Sh3yl1, SH3 domain-containing YSC84-like protein 1, Mus musculus

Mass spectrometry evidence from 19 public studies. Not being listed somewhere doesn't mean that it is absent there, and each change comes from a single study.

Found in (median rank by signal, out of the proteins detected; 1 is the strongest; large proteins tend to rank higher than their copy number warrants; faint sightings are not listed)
paw skin — #2800 of 6900 (2 studies, 2800 to 2900)
colon — #3800 of 9400 (2 studies, 2100 to 5600)
gastric epithelial cells — #2900 of 4400 (1 study)
kidney — #4100 of 7100 (4 studies, 3300 to 5100)
jejunum — #4300 of 7600 (2 studies, 3000 to 5700)
hippocampal neurons — #4600 of 8000 (1 study)
kidney tubules — #4000 of 6100 (2 studies, 3800 to 4200)
primary neurons — #5200 of 9200 (1 study)
brain — #5600 of 11000 (1 study)
liver — #5900 of 11000 (1 study)
stomach — #5100 of 7700 (1 study)
colon epithelial cells — #5300 of 7700 (1 study)
lung — #6300 of 9700 (1 study)

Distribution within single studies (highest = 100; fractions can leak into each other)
kidney 100, brain 46, liver 36

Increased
brain of C57BL/6J mice | 4 weeks vs 1 week of age | 2.9-fold (n=9)

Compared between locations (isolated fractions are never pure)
Mus musculus | kidney vs brain | 2.1-fold higher (n=2)

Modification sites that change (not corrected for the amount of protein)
Y267 phosphotyrosine (O08641): mouse NMuMG mammary epithelial cells stably expressing the indicated construct | Fgfr2 lacking exon 18 vs full-length Fgfr2 | 2.7-fold higher (n=3)